Title: Bacillus subtilis 168 (KM0) proteome 10 minutes after a high-dose surfactin shock

Exponentially growing Bacillus subtilis KM0 cells in glucose mineral salt medium were mixed with an equal volume of mineral salt medium containing 75 g/L surfactin, and were sampled 10 minutes later. They are compared with the same cultures sampled immediately before the shock. Surfactin is a cyclic lipopeptide biosurfactant that inserts into and disturbs membranes. This strain cannot produce surfactin itself, so its cells had not adapted to it beforehand.

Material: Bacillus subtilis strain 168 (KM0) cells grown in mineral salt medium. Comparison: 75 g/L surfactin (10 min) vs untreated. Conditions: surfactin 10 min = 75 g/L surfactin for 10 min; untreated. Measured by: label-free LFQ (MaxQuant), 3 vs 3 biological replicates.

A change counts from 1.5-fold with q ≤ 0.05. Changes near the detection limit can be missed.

Of 1508 proteins compared, 118 were higher and 56 lower in “surfactin 10 min” than in “untreated”.

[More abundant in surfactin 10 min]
ydaD (General stress protein 39): 24x; ysnF (Stress response protein YsnF): 10x; yhdF (Uncharacterized oxidoreductase YhdF): 8.2x; mgsR (Regulatory protein MgsR): 7.2x; yjgC (Probable oxidoreductase YjgC): 6.3x; ybyB (Uncharacterized protein YbyB): 6.2x; csbD (Stress response protein CsbD): 6.2x; ydbD (Manganese catalase): 6x; gspA (General stress protein A): 5.2x; yflT (General stress protein 17M): 5x; rpmF (Large ribosomal subunit protein bL32): 4x; spx (Global transcriptional regulator Spx): 3.9x; cypB (Bifunctional cytochrome P450/NADPH--P450 reductase 2): 3.9x; ydaG (General stress protein 26): 3.5x; yuaI (Uncharacterized N-acetyltransferase YuaI): 3.4x; ohrB (Organic hydroperoxide resistance protein OhrB): 3.4x; rpmE2 (Large ribosomal subunit protein bL31B): 3.3x; mcsA (Protein-arginine kinase activator protein): 3.1x; ydjP (AB hydrolase superfamily protein YdjP): 3x; yhxD (Uncharacterized oxidoreductase YhxD): 2.7x; yeaA (Uncharacterized protein YeaA): 2.6x.
trpB (Tryptophan synthase beta chain): 2.5x; ftsE (Cell division ATP-binding protein FtsE): 2.5x; yceC (Stress response protein SCP2): 2.5x; atpH (ATP synthase subunit delta): 2.5x; ydbS (UPF0699 transmembrane protein YdbS): 2.5x; yfkM (General stress protein 18): 2.4x; yvrE (Putative sugar lactone lactonase YvrE): 2.4x; mgfK (Gluconeogenesis factor): 2.3x; hfq (RNA-binding protein Hfq): 2.3x; rplV (Large ribosomal subunit protein uL22): 2.3x; ctc (General stress protein Ctc): 2.3x; yknW (Membrane protein YknW): 2.3x; gsiB (Glucose starvation-inducible protein B): 2.3x; trpA (Tryptophan synthase alpha chain): 2.3x; rpsL (Small ribosomal subunit protein uS12): 2.2x; yjoB (Uncharacterized ATPase YjoB): 2.2x; racX (Broad specificity amino-acid racemase RacX): 2.2x; ansA (L-asparaginase 1): 2.2x; htrB (Serine protease Do-like HtrB): 2.1x; yfhM (AB hydrolase superfamily protein YfhM): 2.1x; perR (Peroxide operon regulator): 2.1x.
yhdN (Aldo-keto reductase YhdN): 2.1x; ysmB (Uncharacterized HTH-type transcriptional regulator YsmB): 2.1x; floT (Flotillin-like protein FloT): 2.1x; rpmJ (Large ribosomal subunit protein bL36): 2x; katE (Catalase-2): 2x; yozO (Uncharacterized protein YozO): 2x; spo0M (Sporulation-control protein spo0M): 2x; hmoA (Heme-degrading monooxygenase HmoA): 1.9x; yvlB (Uncharacterized protein YvlB): 1.9x; rsbV (Anti-sigma-B factor antagonist): 1.9x; rpsN1 (Small ribosomal subunit protein uS14B): 1.9x; yxjI (Uncharacterized protein YxjI): 1.9x; ykuN (Probable flavodoxin 1): 1.9x; yjbC (Putative acetyltransferase YjbC): 1.9x; pyrR (Bifunctional protein PyrR): 1.9x; sppA (Putative signal peptide peptidase SppA): 1.8x; mntB (Manganese transport system ATP-binding protein MntB): 1.8x; ydaP (Putative thiamine pyrophosphate-containing protein YdaP): 1.8x; rsbX (Phosphoserine phosphatase RsbX): 1.8x; dhbA (2,3-dihydro-2,3-dihydroxybenzoate dehydrogenase): 1.8x; yhaH (Uncharacterized membrane protein YhaH): 1.8x.
rplC (Large ribosomal subunit protein uL3): 1.8x; ydjF (Phage shock protein A homolog): 1.8x; yaaN (Uncharacterized protein YaaN): 1.8x; yobJ (Uncharacterized protein YobJ): 1.8x; glnR (HTH-type transcriptional regulator GlnR): 1.8x; ccdB (Protein CcdB): 1.7x; abh (Putative transition state regulator Abh): 1.7x; ydbT (UPF0699 transmembrane protein YdbT): 1.7x; znuA (High-affinity zinc uptake system protein ZnuA): 1.7x; gpsB (Cell cycle protein GpsB): 1.7x; nfeD1 (Membrane protein NfeD1b): 1.7x; rimM (Ribosome maturation factor RimM): 1.7x; rpsS (Small ribosomal subunit protein uS19): 1.7x; rpmD (Large ribosomal subunit protein uL30): 1.7x; brxC (Monothiol bacilliredoxin BrxC): 1.7x; nusB (Transcription antitermination protein NusB): 1.6x; cheC (CheY-P phosphatase CheC): 1.6x; dppE (Dipeptide-binding protein DppE): 1.6x; rsbW (Serine-protein kinase RsbW): 1.6x; rpsH (Small ribosomal subunit protein uS8): 1.6x; pyrE (Orotate phosphoribosyltransferase): 1.6x.
yezE (Uncharacterized HTH-type transcriptional regulator YezE): 1.6x; sigB (RNA polymerase sigma-B factor): 1.6x; glcK (Glucokinase): 1.6x; rpsC (Small ribosomal subunit protein uS3): 1.6x; yjcH (Uncharacterized protein YjcH): 1.6x; dps (General stress protein 20U): 1.6x; yrkL (Uncharacterized NAD(P)H oxidoreductase YrkL): 1.6x; ridA (2-iminobutanoate/2-iminopropanoate deaminase): 1.6x; ytiB (Putative carbonic anhydrase YtiB): 1.6x; azr (FMN-dependent NADPH-azoreductase): 1.6x; ywbC (Uncharacterized protein YwbC): 1.6x; cheD (Chemoreceptor glutamine deamidase CheD): 1.6x; tal (Transaldolase): 1.6x; cheY (Chemotaxis protein CheY): 1.5x; yutJ (NADH dehydrogenase-like protein YutJ): 1.5x; ydjH (UPF0603 protein YdjH): 1.5x; map (Methionine aminopeptidase 1): 1.5x; ythP (Uncharacterized ABC transporter ATP-binding protein YthP): 1.5x; rpmA (Large ribosomal subunit protein bL27): 1.5x; yjlD (NADH dehydrogenase-like protein YjlD): 1.5x; rplB (Large ribosomal subunit protein uL2): 1.5x.
ecsA (ABC-type transporter ATP-binding protein EcsA): 1.5x; yknY (Uncharacterized ABC transporter ATP-binding protein YknY): 1.5x; sigW (ECF RNA polymerase sigma factor SigW): 1.5x; yneT (Uncharacterized protein YneT): 1.5x; yaaK (Nucleoid-associated protein YaaK): 1.5x; ydjI (Uncharacterized protein YdjI): 1.5x; cpfC (Coproporphyrin III ferrochelatase): 1.5x.

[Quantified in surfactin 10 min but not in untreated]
liaH (Protein LiaH): 3/3 replicates; yciC (Zinc chaperone YciC): 3/3 replicates; yjgD (Uncharacterized protein YjgD): 3/3 replicates; ybfO (Putative hydrolase YbfO): 3/3 replicates; trpE (Anthranilate synthase component 1): 3/3 replicates; yjzH (Uncharacterized protein YjzH): 3/3 replicates.

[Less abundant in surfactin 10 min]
mntH (Divalent metal cation transporter MntH): 3.9x; lytE (Probable peptidoglycan endopeptidase LytE): 3.3x; lytC (N-acetylmuramoyl-L-alanine amidase LytC): 3.3x; yfkK (UPF0435 protein YfkK): 3x; panD (Aspartate 1-decarboxylase): 2.7x; yoeB (Uncharacterized protein YoeB): 2.6x; cwlS (D-gamma-glutamyl-meso-diaminopimelic acid endopeptidase CwlS): 2.6x; lytB (Amidase enhancer): 2.6x; rqcP (RQC P-site tRNA stabilizing factor): 2.6x; lytF (Peptidoglycan endopeptidase LytF): 2.6x; comGA (Competence protein ComGA): 2.4x; bdbA (SPbeta prophage-derived disulfide bond formation protein A): 2.2x; yktA (UPF0223 protein YktA): 2x; yurK (Uncharacterized HTH-type transcriptional regulator YurK): 1.9x.
htpX (Protease HtpX homolog): 1.9x; wprA (Cell wall-associated protease): 1.9x; cwlO (Peptidoglycan DL-endopeptidase CwlO): 1.9x; mtnX (2-hydroxy-3-keto-5-methylthiopentenyl-1-phosphate phosphatase): 1.9x; sdaAB (Probable L-serine dehydratase, beta chain): 1.8x; mneP (Manganese efflux system protein MneP): 1.8x; ywzC (UPF0741 protein YwzC): 1.8x; rocE (Amino-acid permease RocE): 1.8x; yodF (Uncharacterized symporter YodF): 1.8x; yoaB (Putative transporter YoaB): 1.8x; lutP (L-lactate permease): 1.8x; rpoE (DNA-directed RNA polymerase subunit delta): 1.8x; ydbM (Putative acyl-CoA dehydrogenase YdbM): 1.8x; aimA (Glutamate/serine transporter AimA): 1.8x.
nin (DNA-entry nuclease inhibitor): 1.8x; trmD (tRNA (guanine-N(1)-)-methyltransferase): 1.7x; yxiG (Uncharacterized protein YxiG): 1.7x; walK (Sensor histidine kinase WalK): 1.7x; yydG (Putative peptide biosynthesis protein YydG): 1.6x; yuiF (Putative amino acid transporter YuiF): 1.6x; yvrC (Uncharacterized ABC transporter substrate-binding lipoprotein YvrC): 1.6x; putP (High-affinity proline transporter PutP): 1.6x; nagP (PTS system N-acetylglucosamine-specific EIICB component): 1.6x; ytkP (Probable cysteine synthase): 1.6x; yfmG (Uncharacterized protein YfmG): 1.6x; fruA (PTS system fructose-specific EIIABC component): 1.6x; dck (Deoxyadenosine/deoxycytidine kinase): 1.6x; tlpA (Methyl-accepting chemotaxis protein TlpA): 1.6x.
murQ (N-acetylmuramic acid 6-phosphate etherase): 1.6x; gltT (Proton/sodium-glutamate symport protein): 1.5x; ylqB (Uncharacterized protein YlqB): 1.5x; ppsC (Plipastatin synthase subunit C): 1.5x; yobM (Uncharacterized protein YobM): 1.5x; ykfD (Putative oligopeptide transport ATP-binding protein YkfD): 1.5x; yabR (Uncharacterized protein YabR): 1.5x; ylaN (UPF0358 protein YlaN): 1.5x; yezG (Immunity protein YezG): 1.5x; pyrP (Uracil permease): 1.5x; yorD (SPbeta prophage-derived stress response protein SCP1): 1.5x; atpC (ATP synthase epsilon chain): 1.5x.

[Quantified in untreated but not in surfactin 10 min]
yxxD (Immunity protein YxxD): 3/3 replicates; cspC (Cold shock protein CspC): 3/3 replicates.

Many of the proteins that rise are general stress proteins of the sigma-B regulon, such as YdaD, CsbD, GspA and YflT, together with the redox regulators Spx and MgsR. The cell-envelope stress marker LiaH is detected only after treatment, which points to activation of the LiaRS two-component system. Several autolysins fall, including LytC, LytE, LytF and CwlO. The reference point is the culture before the shock, not a mock-diluted culture, so part of the change may reflect the medium addition itself.